Arf6, ADP-ribosylation factor 6, Rattus norvegicus [P62332]

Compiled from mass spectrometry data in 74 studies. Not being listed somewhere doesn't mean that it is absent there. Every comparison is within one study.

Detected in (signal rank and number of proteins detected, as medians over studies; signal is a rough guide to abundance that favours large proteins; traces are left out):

* glomerulus | #460 of 6200 (1 study)
* submandibular gland | #440 of 4700 (1 study)
* kidney tubules | #580 of 5900 (1 study)
* cerebral cortex | #490 of 3900 (1 study)
* biotube graft | #470 of 1600 (1 study)
* heart primordium | #1400 of 7200 (1 study)
* cerebellum molecular layer | #1200 of 5100 (1 study)
* bone marrow mesenchymal stromal cells | #1400 of 7300 (1 study)
* primitive heart tube | #1500 of 7100 (1 study)
* PC12 cells | #760 of 1900 (1 study)
* liver | #1100 of 3300 (12 studies, middle half 930 to 1200)
* brain | #980 of 2800 (7 studies, 710 to 1900)
* spleen | #970 of 2600 (1 study)
* oligodendrocyte precursor cells | #1100 of 3400 (1 study)
* kidney | #1200 of 4000 (6 studies, 900 to 3300)
* primary hepatocytes | #900 of 2200 (1 study)
* C6 cells | #650 of 1100 (2 studies, 460 to 840)
* cerebellar white matter | #1500 of 4900 (1 study)
* spinal cord | #1600 of 5500 (4 studies, 640 to 2500)
* INS-1E cells | #2200 of 10000 (1 study)
* blood | #800 of 1400 (1 study)
* medial amygdala | #1500 of 4500 (1 study)
* astrocytes | #1400 of 3700 (1 study)
* ovary | #1100 of 2400 (1 study)
* frontal cortex | #1800 of 5800 (2 studies, 1500 to 2000)
* cardiomyocyte-neuron co-culture | #1200 of 2500 (1 study)
* NR8383 cells | #1900 of 6000 (1 study)
* lateral septum | #1500 of 3800 (1 study)
* colon | #1000 of 1800 (1 study)
* hippocampus | #1600 of 4400 (7 studies, 980 to 3000)
* INS-1 832/13 cells | #1500 of 3200 (1 study)
* urine | #1200 of 1900 (1 study)
* Sertoli cells | #1800 of 4400 (1 study)
* testis | #1500 of 2900 (3 studies, 1200 to 1600)
* neocortex | #1700 of 3300 (1 study)
* neurointermediate lobe of pituitary | #2500 of 7400 (2 studies, 2100 to 2900)
* trigeminal ganglion | #2000 of 4800 (1 study)
* atrial cardiomyocytes | #2000 of 4400 (1 study)
* lung | #2200 of 5100 (3 studies, 530 to 2200)
* nucleus accumbens | #2500 of 5900 (2 studies, 2200 to 2900)
* cultured neuronal cells | #2700 of 6300 (1 study)
* heart | #2600 of 5500 (4 studies, 2100 to 2900)
* cortical neurons | #2400 of 4700 (1 study)
* prostate | #2300 of 3900 (1 study)
* right ventricle | #2900 of 5300 (1 study)
* medial prefrontal cortex | #2800 of 4500 (1 study)
* R28 cells | #2700 of 4200 (1 study)
* heart left ventricle | #2600 of 3900 (1 study)
* INS-1 cells | #2900 of 4600 (1 study)
* left ventricle | #3200 of 5400 (1 study)
* spermatids | #2900 of 4200 (1 study)
* cardiomyocytes | #3100 of 4800 (2 studies, 2700 to 3500)
* right atrium | #3900 of 5700 (1 study)
* left atrium | #3900 of 5600 (1 study)

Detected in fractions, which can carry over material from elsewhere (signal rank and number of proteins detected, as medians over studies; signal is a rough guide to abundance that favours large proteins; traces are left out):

* brain, synaptic vesicles | #260 of 2300 (2 studies)
* PC12 cells, culture medium | #480 of 1900 (1 study)
* L6 myoblasts, membranes | #940 of 6200 (1 study)
* frontal cortex, synaptosomes | #1700 of 6700 (1 study)

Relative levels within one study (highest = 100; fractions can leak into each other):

* lung 100, brain 92, liver 60, kidney 56, down to heart 10
* lung 100, kidney 54, testis 29
* fractions of INS-1E cells: cytoplasm 100, whole 100, nucleus 48, membranes 46

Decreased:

* rat PC12 cells (total cell lysate); ATG5 knockout vs wild type: 1.9-fold (n=3)

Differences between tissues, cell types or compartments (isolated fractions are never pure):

* Rattus norvegicus INS-1E cells; membrane fraction vs total lysate: 2.6-fold lower (n=3)
* Rattus norvegicus INS-1E cells; nucleus vs total lysate: 2.2-fold lower (n=3)
* Rattus norvegicus; lung vs kidney: 1.7-fold higher (n=4)
* heart tissue of rats; right atrium vs right ventricle: 2.1-fold lower (n=3)
* Rattus norvegicus; testis vs liver, both fresh frozen: 2.6-fold lower (n=4)